# praf-3 PRA1 family protein, Caenorhabditis elegans [H2KZJ7]

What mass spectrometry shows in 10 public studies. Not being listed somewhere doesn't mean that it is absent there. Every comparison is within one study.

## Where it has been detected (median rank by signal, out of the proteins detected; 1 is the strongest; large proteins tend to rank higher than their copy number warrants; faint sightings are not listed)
• whole body	no. 1700 of 5100 (4 studies, 1500 to 1900)
• intestine	no. 1100 of 2100 (1 study)
• whole animal	no. 2400 of 5500 (2 studies, 2000 to 2700)
• whole organism	no. 2500 of 5100 (3 studies, 1000 to 2600)

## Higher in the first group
• whole adult C. elegans worms | daf-2(e1370) vs wild type, both at day 15 of adulthood | 1.7-fold (n=4)

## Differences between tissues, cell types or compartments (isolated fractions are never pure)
• Caenorhabditis elegans | gonad vs intestine, single-worm tissue | 9.3-fold lower (n=6)
• Caenorhabditis elegans | gonad vs intestine, tissue pooled from five worms | 8.2-fold lower (n=4)